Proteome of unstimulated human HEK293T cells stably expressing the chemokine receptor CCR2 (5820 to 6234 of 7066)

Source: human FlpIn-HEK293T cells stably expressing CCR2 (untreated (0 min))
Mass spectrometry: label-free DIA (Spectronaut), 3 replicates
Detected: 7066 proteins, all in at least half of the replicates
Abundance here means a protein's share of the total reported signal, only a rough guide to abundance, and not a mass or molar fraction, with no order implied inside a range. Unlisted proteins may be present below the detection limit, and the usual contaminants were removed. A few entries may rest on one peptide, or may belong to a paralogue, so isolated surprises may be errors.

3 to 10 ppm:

ACAD11
ACYP2
ADAM9
ALKBH1
AMD1
AP3S2
AP4B1
APAF1
ARB2A
ARFRP1
ARMH3
ATR
BBX
BEND7
BET1L
BORA
CAMK2N2
CANT1
CBX6
CD151
CDCA7L
CENPP
CFAP410
CHKA
CHM
CHPF2
CHST14
CMC4
CMTM6
COX16
CPEB4
CPNE2
CRTC3
DAPK3
DCAF8
DCDC2
DENND11
DLGAP4
DOCK11
DOCK9
DUSP14
DUSP9
DYNLT3
E2F4
EDEM3
EHBP1
ELP4
ETNK1
EYA4
FBRSL1
FBXO17
FBXO28
FIGNL1
FLVCR1
FOXP1
GFOD1
GGA2
GLCCI1
GPN2
GPRC5C
H2AC11/H2AC7/H2AC18/…
HAUS2
HIGD2A
HRAS
IBTK
ICE1
ING1
IRAK4
ISCU
JAKMIP1
KANSL3
KCTD3
KHNYN
KIF3B
KLHL11
LARP1B
LYRM2
LYSMD2
MAP3K4
MAPK7
MB21D2
MED25
MPV17
MRTFB
MSX2
MTSS2
MYCBP2
NBEA
NDUFA7
NEK4
NEXN
NHSL3
NID1
NIPA1
NOL3
NPTX1
OARD1
ODF2
OTUD3
OXSM
PAPOLG
PARP12
PARS2
PBLD
PBXIP1
PEX11B
PGPEP1
PHKB
PI4K2B
PIP4P2
PLPP3
PNPLA8
POLR1H
POLRMT
PPP4R3B
PREPL
PRKAA2
PRKCH
PRKD1
PROSER3
PSTPIP2
PTDSS1
PXDN
R3HDM2
RAB8B
RABL2A/RABL2B
RADX
RAP1GAP
RASSF8
RBMX2
RCC1L
RCE1
RHOB
RIC8B
RIPK1
RNF149
RNF19B
RNF32-DT
ROBO1
RRN3
SCAP
SCNM1
SCO2
SCRN2
SCYL3
SEC22A
SERGEF
SH3RF3
SIN3B
SLC23A2
SLC44A1
SLC7A2
SLC9A6
SMDT1
SNCB
SNRK
SNRNP27
SOWAHC
SPAG1
SPG11
SPHK2
SPICE1
SPOP
STX3
SVBP
TAF3
TAF8
TANC2
TAOK3
TBC1D1
TDRP
TEDC1
TMTC4
TRAPPC13
TRIM2
TRIP10
TTC12
TTC39A
UBR3
UPF3A
UQCC4
USP54
WDR35
WDR91
WIPF1
WIPI2
YY1AP1
ZDHHC5
ZNF106
ZNF131
ZNF248
ZNF740

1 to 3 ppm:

ABCB11
ABCB6
ADAM17
AGAP1
AGRN
AGTPBP1
ALG3
ANAPC13
ANK1
ANKRD40
AP5B1
AP5Z1
ARHGAP18
ARHGEF40
ARID3A
ARL13B
ARNT
ARPIN
ASPG
ASPM
ATL1
ATP11C
ATP2A1
ATRN
AUH
BDH2
BLOC1S5
BMP2K
BRD9
C1orf43
C6orf47
C7orf25
CA13
CCDC88A
CD55
CDAN1
CEP192
CHML
CHPT1
CIBAR1
CLK1
CLN3
COL14A1
COL6A1
COLEC12
COX20
CPLX1
CRADD
CUEDC1
DECR2
DEPDC1
DNAAF2
DPH6
DPY19L1
DXO
DYNC2I1
EDARADD
ELAVL3
ELK1
EMB
EPB41L5
ESRP2
EZH1
FAM20B
FAM8A1
FARP2
FBXO44
FGD4
FGFR1/FGFR3
FMNL1
FOXO1
FRMD8
FYN
GGNBP2
GLRX2
GMEB2
GNPDA2
GON4L
GPAT3
GPRASP2
GSTCD
GTF2H5
HMBOX1
HMGN2/HMGN3
HOMER2
HPS5
HSPA1L
HUS1
IFT88
INO80
INTS12
KDM4B
KIAA0930
KIAA1549
KIF13A
KLHL26
KMT2D
KPTN
LHPP
LIPT2
LLGL2
LPIN1
LRCH3
LRRC14
LRRC8E
LZTS2
MACO1
MAP3K11
MAP4K3
MAPK8
MBNL2
MED13
MED26
MED9
MGRN1
MIB1
MLLT6
MLST8
MRPL33
MRPS18C
MSRB2
MTRF1
NANP
NCOA3
NDRG4
NFIA
NFX1
NGEF
NMT2
NUMBL
OBI1
ORC1
OSGEPL1
PDE5A
PFKFB3
PIEZO1
PIKFYVE
PKIB
PKNOX1
PLA2G15
PLCB1
PLEKHA5
PLEKHF2
PLEKHG3
PNPLA6
POM121
PPIAL4A
PPP1R13L
PRG4
PRXL2B
PSMG4
PTDSS2
R3HDM4
RAB43
RBL2
RDH13
RINL
RIPOR1
RPAIN
RSBN1
RUFY2
SEC61A2
SECISBP2
SELENOH
SHQ1
SKA2
SLC39A8
SMIM8
SNX19
SNX8
SP3
SPIRE1
SPRTN
SPRYD4
STMN3
SUOX
SYDE1
TECPR1
TEPSIN
TEX30
TGFB1I1
TLK1
TM7SF3
TMEM230
TMEM70
TMEM87A
TMUB2
TPPP
TRAPPC10
TRAPPC2L
TSTD1
TTPAL
TUT7
TXNL4B
TYW3
UBE2J2
UBXN8
UGGT2
UIMC1
USP3
USP34
UTP23
UXS1
VCAN
VPS8
WASF3
WDR45B
WDR76
WDR89
ZCCHC17
ZEB1
ZFAND2B
ZFYVE19
ZFYVE9
ZKSCAN8
ZMYM1
ZNF217
ZNF226
ZNF511
ZNF581
ZNF629
ZNF668
ZNRF2